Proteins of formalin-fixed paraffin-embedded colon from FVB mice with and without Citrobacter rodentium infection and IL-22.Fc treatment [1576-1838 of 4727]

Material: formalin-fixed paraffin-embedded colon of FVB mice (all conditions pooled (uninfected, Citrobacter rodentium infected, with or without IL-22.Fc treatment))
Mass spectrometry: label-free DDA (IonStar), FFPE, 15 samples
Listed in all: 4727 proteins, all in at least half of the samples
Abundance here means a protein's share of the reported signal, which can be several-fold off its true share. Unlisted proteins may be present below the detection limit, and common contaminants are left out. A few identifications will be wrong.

Hspa4l, Heat shock 70 kDa protein 4L [P48722] | 43 ppm
Nup155, Nuclear pore complex protein Nup155 [Q99P88] | 42 ppm
Fbln5, Fibulin-5 [Q9WVH9] | 42 ppm
Nefh, Neurofilament heavy polypeptide [P19246] | 42 ppm
Spcs2, Signal peptidase complex subunit 2 [Q9CYN2] | 42 ppm
Ank3, Ankyrin-3 [G5E8K5] | 42 ppm
Lin7a, Protein lin-7 homolog A [Q8JZS0] | 42 ppm
Snrpb2, U2 small nuclear ribonucleoprotein B'' [Q9CQI7] | 42 ppm
Cul1, Cullin-1 [Q9WTX6] | 42 ppm
Klc1, Kinesin light chain 1 [O88447] | 42 ppm
Pmpcb, Mitochondrial-processing peptidase subunit beta [Q9CXT8] | 42 ppm
Dkc1, H/ACA ribonucleoprotein complex subunit DKC1 [Q9ESX5] | 42 ppm
Mob1a, MOB kinase activator 1A [Q921Y0] | 42 ppm
Psat1, Phosphoserine aminotransferase [Q99K85] | 42 ppm
Cenpv, Centromere protein V [Q9CXS4] | 42 ppm
Xpo5, Exportin-5 [Q924C1] | 42 ppm
Ppl, Periplakin [Q9R269] | 42 ppm
Appl2, DCC-interacting protein 13-beta [Q8K3G9] | 42 ppm
Unc45a, Protein unc-45 homolog A [Q99KD5] | 42 ppm
Acp1, Low molecular weight phosphotyrosine protein phosphatase [Q9D358] | 42 ppm
Trim25, E3 ubiquitin/ISG15 ligase TRIM25 [Q61510] | 42 ppm
Ptcd2, Pentatricopeptide repeat-containing protein 2, mitochondrial [Q8R3K3] | 42 ppm
Slc12a7, Solute carrier family 12 member 7 [Q9WVL3] | 41 ppm
Dtx3l, E3 ubiquitin-protein ligase DTX3L [Q3UIR3] | 41 ppm
Hnrnpll, Heterogeneous nuclear ribonucleoprotein L-like [Q921F4] | 41 ppm
Ppp1r12c, Protein phosphatase 1 regulatory subunit 12C [Q3UMT1] | 41 ppm
Cldn3, Claudin-3 [Q9Z0G9] | 41 ppm
Slk, STE20-like serine/threonine-protein kinase [O54988] | 41 ppm
Acot9, Acyl-coenzyme A thioesterase 9, mitochondrial [Q9R0X4] | 41 ppm
Wdr13, WD repeat-containing protein 13 [Q91V09] | 41 ppm
Vps26a, Vacuolar protein sorting-associated protein 26A [P40336] | 41 ppm
Ipo4, Importin-4 [Q8VI75] | 41 ppm
Prim1, DNA primase small subunit [P20664] | 41 ppm
Eno2, Gamma-enolase [P17183] | 41 ppm
Ptp4a2, Protein tyrosine phosphatase type IVA 2 [O70274] | 41 ppm
Thumpd1, THUMP domain-containing protein 1 [Q99J36] | 41 ppm
Plbd1, Phospholipase B-like 1 [Q8VCI0] | 41 ppm
Cab39l, Calcium-binding protein 39-like [Q9DB16] | 41 ppm
Nit1, Deaminated glutathione amidase [Q8VDK1] | 41 ppm
Psmd9, 26S proteasome non-ATPase regulatory subunit 9 [Q9CR00] | 41 ppm
Tsfm, Elongation factor Ts, mitochondrial [Q9CZR8] | 41 ppm
Ndufs8, NADH dehydrogenase [ubiquinone] iron-sulfur protein 8, mitochondrial [Q8K3J1] | 41 ppm
Ptgis, Prostacyclin synthase [O35074] | 41 ppm
Pebp1, Phosphatidylethanolamine-binding protein 1 [P70296] | 41 ppm
Ddc, Aromatic-L-amino-acid decarboxylase [O88533] | 41 ppm
Mark2, Serine/threonine-protein kinase MARK2 [Q05512] | 41 ppm
Cul2, Cullin-2 [Q9D4H8] | 41 ppm
Hp, Haptoglobin [Q61646] | 41 ppm
Mptx1, Mucosal pentraxin [Q8R1M8] | 41 ppm
Acad8, Isobutyryl-CoA dehydrogenase, mitochondrial [Q9D7B6] | 41 ppm
Pde5a, cGMP-specific 3',5'-cyclic phosphodiesterase [Q8CG03] | 41 ppm
Vps45, Vacuolar protein sorting-associated protein 45 [P97390] | 41 ppm
Nup54, Nuclear pore complex protein Nup54 [Q8BTS4] | 41 ppm
Zw10, Centromere/kinetochore protein zw10 homolog [O54692] | 41 ppm
Mtdh, Protein LYRIC [Q80WJ7] | 40 ppm
Pelp1, Proline-, glutamic acid- and leucine-rich protein 1 [Q9DBD5] | 40 ppm
Ndufb6, NADH dehydrogenase [ubiquinone] 1 beta subcomplex subunit 6 [Q3UIU2] | 40 ppm
Pcmt1, Protein-L-isoaspartate(D-aspartate) O-methyltransferase [P23506] | 40 ppm
Tmed9, Transmembrane emp24 domain-containing protein 9 [Q99KF1] | 40 ppm
Glb1, Beta-galactosidase [P23780] | 40 ppm
Dennd4c, DENN domain-containing protein 4C [A6H8H2] | 40 ppm
Rmdn3, Regulator of microtubule dynamics protein 3 [Q3UJU9] | 40 ppm
Capg, Macrophage-capping protein [P24452] | 40 ppm
Stk3, Serine/threonine-protein kinase 3 [Q9JI10] | 40 ppm
Pgs1, CDP-diacylglycerol--glycerol-3-phosphate 3-phosphatidyltransferase, mitochondrial [Q8BHF7] | 40 ppm
Plin4, Perilipin-4 [O88492] | 40 ppm
Vti1b, Vesicle transport through interaction with t-SNAREs homolog 1B [O88384] | 40 ppm
Rexo2, Oligoribonuclease, mitochondrial [Q9D8S4] | 40 ppm
Pm20d1, N-fatty-acyl-amino acid synthase/hydrolase PM20D1 [Q8C165] | 40 ppm
Bclaf1, Bcl-2-associated transcription factor 1 [Q8K019] | 40 ppm
Pmvk, Phosphomevalonate kinase [Q9D1G2] | 40 ppm
P01878, Ig alpha chain C region | 40 ppm
Slirp, SRA stem-loop-interacting RNA-binding protein, mitochondrial [Q9D8T7] | 40 ppm
Ddah1, N(G),N(G)-dimethylarginine dimethylaminohydrolase 1 [Q9CWS0] | 40 ppm
Cnbp, CCHC-type zinc finger nucleic acid binding protein [P53996] | 40 ppm
Ogn, Mimecan [Q62000] | 40 ppm
Yipf3, Protein YIPF3 [Q3UDR8] | 40 ppm
Aldob, Fructose-bisphosphate aldolase B [Q91Y97] | 40 ppm
Emc1, ER membrane protein complex subunit 1 [Q8C7X2] | 40 ppm
Pdpr, Pyruvate dehydrogenase phosphatase regulatory subunit, mitochondrial [Q7TSQ8] | 39 ppm
Efnb1, Ephrin-B1 [P52795] | 39 ppm
Fscn1, Fascin [Q61553] | 39 ppm
Arfgef1, Brefeldin A-inhibited guanine nucleotide-exchange protein 1 [G3X9K3] | 39 ppm
Aoc2, Amine oxidase [copper-containing] 2 [Q812C9] | 39 ppm
Ces2c, Acylcarnitine hydrolase [Q91WG0] | 39 ppm
Dnaja3, DnaJ homolog subfamily A member 3, mitochondrial [Q99M87] | 39 ppm
Smu1, WD40 repeat-containing protein SMU1 [Q3UKJ7] | 39 ppm
Eef1e1, Eukaryotic translation elongation factor 1 epsilon-1 [Q9D1M4] | 39 ppm
Gcat, 2-amino-3-ketobutyrate coenzyme A ligase, mitochondrial [O88986] | 39 ppm
Chmp4b, Charged multivesicular body protein 4b [Q9D8B3] | 39 ppm
Hdac2, Histone deacetylase 2 [P70288] | 39 ppm
Rnaseh2b, Ribonuclease H2 subunit B [Q80ZV0] | 39 ppm
Scyl1, N-terminal kinase-like protein [Q9EQC5] | 39 ppm
Smc3, Structural maintenance of chromosomes protein 3 [Q9CW03] | 39 ppm
Dnajb11, DnaJ homolog subfamily B member 11 [Q99KV1] | 39 ppm
Eml1, Echinoderm microtubule-associated protein-like 1 [Q05BC3] | 39 ppm
Gsdmc3, Gasdermin-C3 [Q8CB12] | 39 ppm
Rad21, Double-strand-break repair protein rad21 homolog [Q61550] | 39 ppm
Dis3, Exosome complex exonuclease RRP44 [Q9CSH3] | 39 ppm
Ctsd, Cathepsin D [P18242] | 39 ppm
Myl6b, Myosin light chain 6B [Q8CI43] | 38 ppm
Cpsf1, Cleavage and polyadenylation specificity factor subunit 1 [Q9EPU4] | 38 ppm
Aldh1a7, Aldehyde dehydrogenase, cytosolic 1 [O35945] | 38 ppm
Icam1, Intercellular adhesion molecule 1 [P13597] | 38 ppm
Cbr2, Carbonyl reductase [NADPH] 2 [P08074] | 38 ppm
Cpa3, Mast cell carboxypeptidase A [P15089] | 38 ppm
Magoh, Protein mago nashi homolog [P61327] | 38 ppm
Rock2, Rho-associated protein kinase 2 [P70336] | 38 ppm
Rala, Ras-related protein Ral-A [P63321] | 38 ppm
Sugt1, Protein SGT1 homolog [Q9CX34] | 38 ppm
Nln, Neurolysin, mitochondrial [Q91YP2] | 38 ppm
Ufm1, Ubiquitin-fold modifier 1 [P61961] | 38 ppm
Cryl1, Lambda-crystallin homolog [Q99KP3] | 38 ppm
Parp14, Protein mono-ADP-ribosyltransferase PARP14 [Q2EMV9] | 38 ppm
Hsd17b2, Estradiol 17-beta-dehydrogenase 2 [P51658] | 38 ppm
Nfs1, Cysteine desulfurase [Q9Z1J3] | 38 ppm
Pycr3, Pyrroline-5-carboxylate reductase 3 [Q9DCC4] | 38 ppm
Camk2g, Calcium/calmodulin-dependent protein kinase type II subunit gamma [Q923T9] | 38 ppm
Eif3m, Eukaryotic translation initiation factor 3 subunit M [Q99JX4] | 38 ppm
Tradd, Tumor necrosis factor receptor type 1-associated DEATH domain protein [Q3U0V2] | 38 ppm
Ociad1, OCIA domain-containing protein 1 [Q9CRD0] | 38 ppm
Mccc2, Methylcrotonoyl-CoA carboxylase beta chain, mitochondrial [Q3ULD5] | 38 ppm
Ndufb10, NADH dehydrogenase [ubiquinone] 1 beta subcomplex subunit 10 [Q9DCS9] | 38 ppm
Apmap, Adipocyte plasma membrane-associated protein [Q9D7N9] | 38 ppm
Blmh, Bleomycin hydrolase [Q8R016] | 38 ppm
Dad1, Dolichyl-diphosphooligosaccharide--protein glycosyltransferase subunit DAD1 [P61804] | 38 ppm
Stfa1, Stefin-1 [P35175] | 37 ppm
Flot1, Flotillin-1 [O08917] | 37 ppm
Cpox, Oxygen-dependent coproporphyrinogen-III oxidase, mitochondrial [P36552] | 37 ppm
Galm, Galactose mutarotase [Q8K157] | 37 ppm
Psme3, Proteasome activator complex subunit 3 [P61290] | 37 ppm
Gclc, Glutamate--cysteine ligase catalytic subunit [P97494] | 37 ppm
Serpinb1b, Leukocyte elastase inhibitor B [Q8VHP7] | 37 ppm
Tax1bp1, Tax1-binding protein 1 homolog [Q3UKC1] | 37 ppm
Acot11, Acyl-coenzyme A thioesterase 11 [Q8VHQ9] | 37 ppm
Gstt2, Glutathione S-transferase theta-2 [Q61133] | 37 ppm
RTRAF, RNA transcription, translation and transport factor protein [Q9CQE8] | 37 ppm
G3bp2, Ras GTPase-activating protein-binding protein 2 [P97379] | 37 ppm
Smarca1, SWI/SNF-related matrix-associated actin-dependent regulator of chromatin subfamily A member 1 [Q6PGB8] | 37 ppm
Ankfy1, Rabankyrin-5 [Q810B6] | 37 ppm
Hspa14, Heat shock 70 kDa protein 14 [Q99M31] | 37 ppm
Nagk, N-acetyl-D-glucosamine kinase [Q9QZ08] | 37 ppm
Ctbp1, C-terminal-binding protein 1 [O88712] | 37 ppm
Ak1, Adenylate kinase isoenzyme 1 [Q9R0Y5] | 37 ppm
Cbs, Cystathionine beta-synthase [Q91WT9] | 37 ppm
Chil3, Chitinase-like protein 3 [O35744] | 36 ppm
Akr1b7, Aldo-keto reductase family 1 member B7 [P21300] | 36 ppm
Lactb2, Endoribonuclease LACTB2 [Q99KR3] | 36 ppm
Prkag1, 5'-AMP-activated protein kinase subunit gamma-1 [O54950] | 36 ppm
Cast, Calpastatin [P51125] | 36 ppm
Mbp, Myelin basic protein [P04370] | 36 ppm
G6pd2, Glucose-6-phosphate 1-dehydrogenase 2 [P97324] | 36 ppm
Kgd4, Alpha-ketoglutarate dehydrogenase component 4 [Q9CQX8] | 36 ppm
Serpina1e, Alpha-1-antitrypsin 1-5 [Q00898] | 36 ppm
Dync1li2, Cytoplasmic dynein 1 light intermediate chain 2 [Q6PDL0] | 36 ppm
Csad, Cysteine sulfinic acid decarboxylase [Q9DBE0] | 36 ppm
Rbm12, RNA-binding protein 12 [Q8R4X3] | 36 ppm
Smarca4, SWI/SNF-related matrix-associated actin-dependent regulator of chromatin subfamily A member 4 [Q3TKT4] | 36 ppm
Glyr1, Cytokine-like nuclear factor N-PAC [Q922P9] | 36 ppm
Apool, MICOS complex subunit Mic27 [Q78IK4] | 36 ppm
Casp8, Caspase-8 [O89110] | 36 ppm
Sf3a2, Splicing factor 3A subunit 2 [Q62203] | 36 ppm
Hm13, Signal peptide peptidase [Q9D8V0] | 36 ppm
Ppp4r3b, Serine/threonine-protein phosphatase 4 regulatory subunit 3B [Q922R5] | 36 ppm
Tars3, Threonine--tRNA ligase 2, cytoplasmic [Q8BLY2] | 36 ppm
Serpina3m, Serine protease inhibitor A3M [Q03734] | 36 ppm
Ppp2cb, Serine/threonine-protein phosphatase 2A catalytic subunit beta isoform [P62715] | 36 ppm
Ndufb8, NADH dehydrogenase [ubiquinone] 1 beta subcomplex subunit 8, mitochondrial [Q9D6J5] | 36 ppm
Pde2a, cGMP-dependent 3',5'-cyclic phosphodiesterase [Q922S4] | 36 ppm
Cops5, COP9 signalosome complex subunit 5 [O35864] | 36 ppm
Mrpl45, Large ribosomal subunit protein mL45 [Q9D0Q7] | 36 ppm
Pelo, Protein pelota homolog [Q80X73] | 36 ppm
Adss2, Adenylosuccinate synthetase isozyme 2 [P46664] | 36 ppm
Dnm1, Dynamin-1 [P39053] | 36 ppm
Ctps1, CTP synthase 1 [P70698] | 36 ppm
Cisd1, CDGSH iron-sulfur domain-containing protein 1 [Q91WS0] | 36 ppm
Efl1, Elongation factor-like GTPase 1 [Q8C0D5] | 36 ppm
Srm, Spermidine synthase [Q64674] | 35 ppm
Lyz1, Lysozyme C-1 [P17897] | 35 ppm
Ighm, Immunoglobulin heavy constant mu [P01872] | 35 ppm
Metap1, Methionine aminopeptidase 1 [Q8BP48] | 35 ppm
Ube2m, NEDD8-conjugating enzyme Ubc12 [P61082] | 35 ppm
Mmut, Methylmalonyl-CoA mutase, mitochondrial [P16332] | 35 ppm
Nfkb1, Nuclear factor NF-kappa-B p105 subunit [P25799] | 35 ppm
Mrpl24, Large ribosomal subunit protein uL24m [Q9CQ06] | 35 ppm
Stxbp1, Syntaxin-binding protein 1 [O08599] | 35 ppm
Srp68, Signal recognition particle subunit SRP68 [Q8BMA6] | 35 ppm
Zmpste24, CAAX prenyl protease 1 homolog [Q80W54] | 35 ppm
Irf2bpl, Probable E3 ubiquitin-protein ligase IRF2BPL [Q8K3X4] | 35 ppm
Ifitm3, Interferon-induced transmembrane protein 3 [Q9CQW9] | 35 ppm
Ilf2, Interleukin enhancer-binding factor 2 [Q9CXY6] | 35 ppm
Srsf10, Serine/arginine-rich splicing factor 10 [Q9R0U0] | 35 ppm
Sart3, Spliceosome associated factor 3, U4/U6 recycling protein [Q9JLI8] | 35 ppm
Atp8b1, Phospholipid-transporting ATPase IC [Q148W0] | 35 ppm
Ppa2, Inorganic pyrophosphatase 2, mitochondrial [Q91VM9] | 35 ppm
Trmt6, tRNA (adenine(58)-N(1))-methyltransferase non-catalytic subunit TRM6 [Q8CE96] | 35 ppm
Klk1b5, Kallikrein 1-related peptidase b5 [P15945] | 35 ppm
Txndc17, Thioredoxin domain-containing protein 17 [Q9CQM5] | 35 ppm
Mlec, Malectin [Q6ZQI3] | 35 ppm
Vps13a, Intermembrane lipid transfer protein VPS13A [Q5H8C4] | 35 ppm
Sec22b, Vesicle-trafficking protein SEC22b [O08547] | 35 ppm
Mif, Macrophage migration inhibitory factor [P34884] | 35 ppm
Itgb2, Integrin beta-2 [P11835] | 35 ppm
Pak1ip1, p21-activated protein kinase-interacting protein 1 [Q9DCE5] | 35 ppm
Hgs, Hepatocyte growth factor-regulated tyrosine kinase substrate [Q99LI8] | 35 ppm
Ddx27, Probable ATP-dependent RNA helicase DDX27 [Q921N6] | 35 ppm
Map3k20, Mitogen-activated protein kinase kinase kinase 20 [Q9ESL4] | 35 ppm
Cnot11, CCR4-NOT transcription complex subunit 11 [Q9CWN7] | 35 ppm
Pdcd11, Protein RRP5 homolog [Q6NS46] | 35 ppm
Aimp1, Aminoacyl tRNA synthase complex-interacting multifunctional protein 1 [P31230] | 35 ppm
Gpd1, Glycerol-3-phosphate dehydrogenase [NAD(+)], cytoplasmic [P13707] | 35 ppm
Mrps27, Small ribosomal subunit protein mS27 [Q8BK72] | 34 ppm
Sec63, Translocation protein SEC63 homolog [Q8VHE0] | 34 ppm
Vps29, Vacuolar protein sorting-associated protein 29 [Q9QZ88] | 34 ppm
Wdr82, WD repeat-containing protein 82 [Q8BFQ4] | 34 ppm
Ppm1a, Protein phosphatase 1A [P49443] | 34 ppm
Uso1, General vesicular transport factor p115 [Q9Z1Z0] | 34 ppm
Sec11a, Signal peptidase complex catalytic subunit SEC11A [Q9R0P6] | 34 ppm
Oplah, 5-oxoprolinase [Q8K010] | 34 ppm
Igf2r, Cation-independent mannose-6-phosphate receptor [Q07113] | 34 ppm
Vta1, Vacuolar protein sorting-associated protein VTA1 homolog [Q9CR26] | 34 ppm
Ube2k, Ubiquitin-conjugating enzyme E2 K [P61087] | 34 ppm
Faf2, FAS-associated factor 2 [Q3TDN2] | 34 ppm
Camk1d, Calcium/calmodulin-dependent protein kinase type 1D [Q8BW96] | 34 ppm
Tbrg4, FAST kinase domain-containing protein 4 [Q91YM4] | 34 ppm
Nucb2, Nucleobindin-2 [P81117] | 34 ppm
Npepl1, Probable aminopeptidase NPEPL1 [Q6NSR8] | 34 ppm
Sec62, Translocation protein SEC62 [Q8BU14] | 34 ppm
Gopc, Golgi-associated PDZ and coiled-coil motif-containing protein [Q8BH60] | 34 ppm
Cacybp, Calcyclin-binding protein [Q9CXW3] | 34 ppm
Vps35l, VPS35 endosomal protein-sorting factor-like [Q8BWQ6] | 34 ppm
Abi1, Abl interactor 1 [Q8CBW3] | 34 ppm
Cstf3, Cleavage stimulation factor subunit 3 [Q99LI7] | 34 ppm
Nup98, Nuclear pore complex protein Nup98-Nup96 [Q6PFD9] | 34 ppm
Flot2, Flotillin-2 [Q60634] | 34 ppm
Pccb, Propionyl-CoA carboxylase beta chain, mitochondrial [Q99MN9] | 34 ppm
Arhgef1, Rho guanine nucleotide exchange factor 1 [Q61210] | 34 ppm
Mtor, Serine/threonine-protein kinase mTOR [Q9JLN9] | 34 ppm
Irf2bp2, Interferon regulatory factor 2-binding protein 2 [E9Q1P8] | 34 ppm
Cfh, Complement factor H [P06909] | 34 ppm
S100a8, Protein S100-A8 [P27005] | 34 ppm
Eefsec, Selenocysteine-specific elongation factor [Q9JHW4] | 34 ppm
Serpina1d, Alpha-1-antitrypsin 1-4 [Q00897] | 34 ppm
Rrp12, RRP12-like protein [Q6P5B0] | 34 ppm
Ppwd1, Peptidylprolyl isomerase domain and WD repeat-containing protein 1 [Q8CEC6] | 34 ppm
Kras, GTPase KRas [P32883] | 34 ppm
Golph3l, Golgi phosphoprotein 3-like [Q8R088] | 34 ppm
Itgb3, Integrin beta-3 [O54890] | 34 ppm
Afg3l2, Mitochondrial inner membrane m-AAA protease component AFG3L2 [Q8JZQ2] | 34 ppm
Msra, Mitochondrial peptide methionine sulfoxide reductase [Q9D6Y7] | 34 ppm
Arhgef10l, Rho guanine nucleotide exchange factor 10-like protein [A2AWP8] | 33 ppm
Top3b, DNA topoisomerase 3-beta-1 [Q9Z321] | 33 ppm
Gclm, Glutamate--cysteine ligase regulatory subunit [O09172] | 33 ppm
Carhsp1, Calcium-regulated heat stable protein 1 [Q9CR86] | 33 ppm
Plpbp, Pyridoxal phosphate homeostasis protein [Q9Z2Y8] | 33 ppm
Psip1, PC4 and SFRS1-interacting protein [Q99JF8] | 33 ppm
B3gnt3, N-acetyllactosaminide beta-1,3-N-acetylglucosaminyltransferase 3 [Q5JCS9] | 33 ppm
Qdpr, Dihydropteridine reductase [Q8BVI4] | 33 ppm
Mlkl, Mixed lineage kinase domain-like protein [Q9D2Y4] | 33 ppm
Tspo, Translocator protein [P50637] | 33 ppm
Tjp3, Tight junction protein ZO-3 [Q9QXY1] | 33 ppm
Upp1, Uridine phosphorylase 1 [P52624] | 33 ppm
Golim4, Golgi integral membrane protein 4 [Q8BXA1] | 33 ppm